argS (Arginine--tRNA ligase), Bordetella pertussis

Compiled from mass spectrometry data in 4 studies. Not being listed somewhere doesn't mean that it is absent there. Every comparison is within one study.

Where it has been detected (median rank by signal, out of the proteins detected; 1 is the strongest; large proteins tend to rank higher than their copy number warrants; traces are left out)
- cultured cells	no. 450 of 1500 (4 studies, 240 to 470)

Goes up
- hfq deletion vs wild type, both in iron-replete medium — Bordetella pertussis Tohama I cultured in Steiner-Scholte medium — 1.9x (n=4)

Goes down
- JN1 rplN 5'-UTR mutant vs wild type — Bordetella pertussis Tohama I bacterial cells grown in Stainer-Scholte medium — 2.1x (n=3)